# Proteins co-purifying with FLAG-tagged wild-type BRIP1 in etoposide-treated human MCF10A cells

Wild-type BRIP1 (FANCJ), a DNA helicase that works with BRCA1 in homologous recombination and interstrand crosslink repair, was expressed with a FLAG tag in MCF10A mammary epithelial cells. The cells were exposed to etoposide, a topoisomerase II poison that causes double-strand breaks. Anti-FLAG purifications were compared with those from cells without a tagged bait.

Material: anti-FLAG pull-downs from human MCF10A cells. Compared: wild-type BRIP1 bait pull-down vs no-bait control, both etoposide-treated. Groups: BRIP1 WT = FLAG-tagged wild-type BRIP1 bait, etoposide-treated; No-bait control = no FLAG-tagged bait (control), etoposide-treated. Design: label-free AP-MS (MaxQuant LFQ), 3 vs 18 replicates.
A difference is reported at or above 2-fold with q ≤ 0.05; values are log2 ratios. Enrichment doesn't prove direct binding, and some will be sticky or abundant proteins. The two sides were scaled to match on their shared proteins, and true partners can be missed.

Of 725 proteins tested, 1 was enriched.

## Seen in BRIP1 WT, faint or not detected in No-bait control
gene	name	replicates_detected
BRIP1	Fanconi anemia group J protein	3/3

Only the BRIP1 bait itself rose clearly above background in these purifications. The bait was recovered, but no co-purifying partner stood out by this comparison.